**Neurospora crassa NCU11173 (Thiamine-phosphate pyrophosphorylase)**

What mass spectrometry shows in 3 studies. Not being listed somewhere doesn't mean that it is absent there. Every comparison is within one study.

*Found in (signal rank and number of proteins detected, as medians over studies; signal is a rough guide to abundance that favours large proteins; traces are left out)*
• mycelium; no. 1400 of 3600 (1 study)
• cultured cells; no. 1300 of 3200 (2 studies, 1200 to 1500)
• conidia; no. 1600 of 3600 (1 study)